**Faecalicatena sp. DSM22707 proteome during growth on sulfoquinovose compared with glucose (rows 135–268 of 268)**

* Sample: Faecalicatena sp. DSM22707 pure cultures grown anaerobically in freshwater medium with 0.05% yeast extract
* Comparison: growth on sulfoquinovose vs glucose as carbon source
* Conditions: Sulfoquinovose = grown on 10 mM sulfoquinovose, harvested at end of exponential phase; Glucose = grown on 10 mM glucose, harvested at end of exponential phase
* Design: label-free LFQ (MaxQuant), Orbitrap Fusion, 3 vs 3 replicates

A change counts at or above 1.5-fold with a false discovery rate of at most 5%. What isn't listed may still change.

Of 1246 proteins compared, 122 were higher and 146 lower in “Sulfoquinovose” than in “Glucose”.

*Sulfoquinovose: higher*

| symbol | protein | factor | consistent replicates |
| --- | --- | --- | --- |
| SAMN05216529_10946 | Copper chaperone | 1.8-fold | 3/3 |
| SAMN05216529_101574 | Alcohol dehydrogenase, class IV | 1.8-fold | 3/3 |
| rpmI | Large ribosomal subunit protein bL35 | 1.8-fold | 3/3 |
| SAMN05216529_11354 | Flavorubredoxin | 1.8-fold | 3/3 |
| SAMN05216529_101141 | Stage IV sporulation protein A | 1.8-fold | 3/3 |
| SAMN05216529_10153 | CoA-substrate-specific enzyme activase, putative | 1.8-fold | 3/3 |
| SAMN05216529_105260 | Methyltransferase domain-containing protein | 1.7-fold | 3/3 |
| SAMN05216529_12251 | Thioredoxin reductase (NADPH) | 1.7-fold | 3/3 |
| SAMN05216529_101280 | Aspartate-semialdehyde dehydrogenase | 1.7-fold | 3/3 |
| SAMN05216529_12248 | Glycine reductase | 1.7-fold | 3/3 |
| mfd | Transcription-repair-coupling factor | 1.7-fold | 3/3 |
| SAMN05216529_11379 | Amino acid ABC transporter ATP-binding protein, PAAT family | 1.7-fold | 3/3 |
| SAMN05216529_12830 | Uncharacterized protein | 1.7-fold | 3/3 |
| leuD | 3-isopropylmalate dehydratase small subunit | 1.7-fold | 3/3 |
| SAMN05216529_10436 | LysM domain-containing protein | 1.7-fold | 3/3 |
| murC | UDP-N-acetylmuramate--L-alanine ligase | 1.7-fold | 3/3 |
| SAMN05216529_101589 | DNA-binding transcriptional regulator, GntR family | 1.7-fold | 3/3 |
| SAMN05216529_102358 | Zinc-ribbon domain-containing protein | 1.7-fold | 3/3 |
| SAMN05216529_102484 | branched-chain-amino-acid transaminase | 1.6-fold | 3/3 |
| argH | Argininosuccinate lyase | 1.6-fold | 3/3 |
| tyrS | Tyrosine--tRNA ligase | 1.6-fold | 3/3 |
| SAMN05216529_10944 | Copper-exporting P-type ATPase | 1.6-fold | 3/3 |
| SAMN05216529_103323 | Signal peptidase I | 1.6-fold | 3/3 |
| ERS852491_04123 | Domain of Uncharacterized Function (DUF1540) | 1.6-fold | 3/3 |
| dapF | Diaminopimelate epimerase | 1.6-fold | 3/3 |
| SAMN05216529_1277 | 5-nitroimidazole antibiotic resistance protein | 1.6-fold | 3/3 |
| SAMN05216529_101565 | Malate dehydrogenase (Oxaloacetate-decarboxylating) | 1.6-fold | 3/3 |
| SAMN05216529_101376 | Prephenate dehydrogenase | 1.6-fold | 3/3 |
| rpsJ | Small ribosomal subunit protein uS10 | 1.6-fold | 3/3 |
| SAMN05216529_103282 | Uncharacterized protein | 1.6-fold | 3/3 |
| SAMN05216529_10637 | Monosaccharide ABC transporter substrate-binding protein, CUT2 family | 1.6-fold | 3/3 |
| SAMN05216529_1257 | Glutamine synthetase | 1.6-fold | 3/3 |
| SAMN05216529_10138 | ADP-ribose pyrophosphatase | 1.6-fold | 3/3 |
| SAMN05216529_108108 | Spore coat protein I | 1.6-fold | 3/3 |
| rimP | Ribosome maturation factor RimP | 1.6-fold | 3/3 |
| mnmA | tRNA-specific 2-thiouridylase MnmA | 1.6-fold | 3/3 |
| proA | Gamma-glutamyl phosphate reductase | 1.6-fold | 3/3 |
| gltX | Glutamate--tRNA ligase | 1.5-fold | 3/3 |
| leuB | 3-isopropylmalate dehydrogenase | 1.5-fold | 3/3 |
| rpsF | Small ribosomal subunit protein bS6 | 1.5-fold | 3/3 |
| rpmD | Large ribosomal subunit protein uL30 | 1.5-fold | 3/3 |
| adhE_3 | Aldehyde-alcohol dehydrogenase | 1.5-fold | 3/3 |
| SAMN05216529_11824 | Hemolysin, contains CBS domains | 1.5-fold | 3/3 |
| SAMN05216529_103221 | Small subunit ribosomal protein S1 | 1.5-fold | 3/3 |
| SAMN05216529_11185 | Monosaccharide ABC transporter substrate-binding protein, CUT2 family | 1.5-fold | 3/3 |
| ldh | L-lactate dehydrogenase | 1.5-fold | 3/3 |
| SAMN05216529_107239 | ATP-binding cassette, subfamily B | 1.5-fold | 3/3 |
| SAMN05216529_101380 | Stage III sporulation protein AA | 1.5-fold | 3/3 |
| SAMN05216529_108156 | L-iditol 2-dehydrogenase | 1.5-fold | 3/3 |
| rqcH | Rqc2 homolog RqcH | 1.5-fold | 3/3 |
| serC | Phosphoserine aminotransferase | 1.5-fold | 3/3 |
| ilvD | Dihydroxy-acid dehydratase | 1.5-fold | 3/3 |
| SAMN05216529_12247 | Glycine reductase | 1.5-fold | 3/3 |
| leuC | 3-isopropylmalate dehydratase large subunit | 1.5-fold | 3/3 |

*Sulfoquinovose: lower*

| gene name | name | factor | consistent replicates |
| --- | --- | --- | --- |
| galK | Galactokinase | 2.1-fold | 3/3 |
| SAMN05216529_107169 | Amino acid ABC transporter substrate-binding protein, PAAT family | 2-fold | 3/3 |
| hbpA | Hemin-binding lipoprotein | 2-fold | 3/3 |
| SAMN05216529_101609 | Polyphosphate:AMP phosphotransferase | 2-fold | 3/3 |
| SAMN05216529_103305 | Proline racemase | 2-fold | 3/3 |
| SAMN05216529_104152 | Simple sugar transport system ATP-binding protein | 2-fold | 3/3 |
| SAMN05216529_104192 | Quaternary amine transport ATP-binding protein | 2-fold | 3/3 |
| SAMN05216529_11022 | Glucose-1-phosphate adenylyltransferase | 2-fold | 3/3 |
| SAMN05216529_104275 | Methyl-accepting chemotaxis protein | 1.9-fold | 3/3 |
| pcp | Pyrrolidone-carboxylate peptidase | 1.9-fold | 3/3 |
| SAMN05216529_107130 | D-proline reductase (Dithiol) PrdB | 1.9-fold | 3/3 |
| SAMN05216529_1012 | N-acetyltransferase domain-containing protein | 1.9-fold | 3/3 |
| SAMN05216529_101377 | Methyl-accepting chemotaxis sensory transducer with Cache sensor | 1.9-fold | 3/3 |
| SAMN05216529_106115 | Ethanolamine utilization protein EutS | 1.9-fold | 3/3 |
| SAMN05216529_106117 | L-fuculose-phosphate aldolase | 1.9-fold | 3/3 |
| SAMN05216529_104191 | Osmoprotectant transport system permease protein | 1.9-fold | 3/3 |
| SAMN05216529_10839 | Uncharacterized protein | 1.8-fold | 3/3 |
| SAMN05216529_12214 | L-iditol 2-dehydrogenase | 1.8-fold | 2/2 |
| SAMN05216529_108160 | Monosaccharide ABC transporter membrane protein, CUT2 family | 1.8-fold | 3/3 |
| SAMN05216529_108158 | Ribose transport system substrate-binding protein | 1.8-fold | 3/3 |
| SAMN05216529_106152 | L-iditol 2-dehydrogenase | 1.8-fold | 3/3 |
| hisH | Imidazole glycerol phosphate synthase subunit HisH | 1.8-fold | 3/3 |
| SAMN05216529_1127 | 4-methyl-5(B-hydroxyethyl)-thiazole monophosphate biosynthesis | 1.8-fold | 3/3 |
| SAMN05216529_10380 | Methyl-accepting chemotaxis protein | 1.8-fold | 3/3 |
| tdh | L-threonine 3-dehydrogenase | 1.8-fold | 3/3 |
| SAMN05216529_101357 | Iron only hydrogenase large subunit, C-terminal domain | 1.7-fold | 3/3 |
| SAMN05216529_106122 | BMC domain-containing protein | 1.7-fold | 3/3 |
| rpmB | Large ribosomal subunit protein bL28 | 1.7-fold | 3/3 |
| SAMN05216529_103103 | Uncharacterized protein | 1.7-fold | 3/3 |
| SAMN05216529_107128 | D-proline reductase (Dithiol) PrdA | 1.7-fold | 3/3 |
| SAMN05216529_1222 | Kynurenine formamidase | 1.7-fold | 3/3 |
| atpB | V-type ATP synthase beta chain | 1.7-fold | 3/3 |
| SAMN05216529_107127 | Proline reductase-associated electron transfer protein PrdC | 1.7-fold | 3/3 |
| SAMN05216529_106153 | D-tagatose-1,6-bisphosphate aldolase subunit GatZ/KbaZ | 1.7-fold | 3/3 |
| SAMN05216529_106173 | PTS system sucrose-specific IIA component, Glc family /PTS system sucrose-specific IIB component, Glc family /PTS system sucrose-specific IIC component, Glc family | 1.7-fold | 3/3 |
| SAMN05216529_11949 | Formate C-acetyltransferase | 1.7-fold | 3/3 |
| SAMN05216529_12111 | Type IV pilus assembly protein PilC | 1.7-fold | 3/3 |
| SAMN05216529_12535 | Peptide/nickel transport system substrate-binding protein | 1.7-fold | 3/3 |
| SAMN05216529_101297 | DNA-binding transcriptional regulator, PadR family | 1.7-fold | 2/2 |
| lepA | Elongation factor 4 | 1.7-fold | 3/3 |
| SAMN05216529_101364 | NAD(P)-dependent iron-only hydrogenase catalytic subunit | 1.7-fold | 3/3 |
| nfo | Probable endonuclease 4 | 1.6-fold | 3/3 |
| SAMN05216529_104161 | phosphoenolpyruvate--glycerone phosphotransferase | 1.6-fold | 3/3 |
| ERS852491_03408 | Uncharacterized protein predicted to be involved in DNA repair | 1.6-fold | 3/3 |
| SAMN05216529_108162 | 2-desacetyl-2-hydroxyethyl bacteriochlorophyllide A dehydrogenase | 1.6-fold | 3/3 |
| SAMN05216529_101365 | PAS domain S-box-containing protein | 1.6-fold | 3/3 |
| kbl | 2-amino-3-ketobutyrate coenzyme A ligase | 1.6-fold | 3/3 |
| SAMN05216529_105191 | Glutathione peroxidase | 1.6-fold | 3/3 |
| SAMN05216529_102205 | Uncharacterized conserved protein | 1.6-fold | 3/3 |
| SAMN05216529_103190 | Cold shock protein (Beta-ribbon, CspA family) | 1.6-fold | 3/3 |
| xylG_1 | Xylose import ATP-binding protein XylG | 1.6-fold | 3/3 |
| SAMN05216529_10594 | V/A-type H+-transporting ATPase subunit F | 1.6-fold | 3/3 |
| SAMN05216529_12712 | Chromosome partitioning protein, ParB family | 1.6-fold | 3/3 |
| xylB | Xylulose kinase | 1.6-fold | 3/3 |
| SAMN05216529_103407 | Uncharacterized protein | 1.6-fold | 3/3 |
| SAMN05216529_102258 | Penicillin-binding protein | 1.6-fold | 3/3 |
| hisF | Imidazole glycerol phosphate synthase subunit HisF | 1.6-fold | 3/3 |
| SAMN05216529_112101 | Monosaccharide ABC transporter substrate-binding protein, CUT2 family | 1.6-fold | 3/3 |
| radA | DNA repair protein RadA | 1.6-fold | 3/3 |
| SAMN05216529_101580 | O-acetylhomoserine sulfhydrylase | 1.6-fold | 3/3 |
| SAMN05216529_108159 | Ribose transport system ATP-binding protein | 1.6-fold | 3/3 |
| SAMN05216529_103295 | Thymidine kinase | 1.6-fold | 3/3 |
| SAMN05216529_103285 | Uncharacterized protein | 1.6-fold | 3/3 |
| SAMN05216529_101400 | Stage 0 sporulation protein A homolog | 1.6-fold | 3/3 |
| SAMN05216529_104190 | Zinc carboxypeptidase | 1.6-fold | 3/3 |
| SAMN05216529_1184 | Triosephosphate isomerase | 1.6-fold | 3/3 |
| SAMN05216529_101366 | Stage II sporulation protein E (SpoIIE) | 1.6-fold | 2/2 |
| SAMN05216529_102219 | Cd(2+)-exporting ATPase | 1.6-fold | 3/3 |
| fhs | Formate--tetrahydrofolate ligase | 1.6-fold | 3/3 |
| SAMN05216529_102297 | CoA-substrate-specific enzyme activase, putative | 1.5-fold | 2/2 |
| SAMN05216529_103161 | Oxaloacetate decarboxylase, beta subunit | 1.5-fold | 3/3 |
| SAMN05216529_103115 | Myo-inositol 2-dehydrogenase / D-chiro-inositol 1-dehydrogenase | 1.5-fold | 3/3 |
| SAMN05216529_1104 | Monosaccharide ABC transporter substrate-binding protein, CUT2 family | 1.5-fold | 3/3 |
| dapB | 4-hydroxy-tetrahydrodipicolinate reductase | 1.5-fold | 3/3 |
| SAMN05216529_1088 | Rubrerythrin | 1.5-fold | 3/3 |
| SAMN05216529_11010 | Ribose 5-phosphate isomerase B | 1.5-fold | 3/3 |
| prdA | D-proline reductase proprotein prdA | 1.5-fold | 3/3 |
| SAMN05216529_106230 | DUF1349 domain-containing protein | 1.5-fold | 3/3 |
| SAMN05216529_10470 | Diguanylate cyclase (GGDEF) domain-containing protein | 1.5-fold | 3/3 |
| SAMN05216529_10789 | Selenium metabolism protein YedF | 1.5-fold | 3/3 |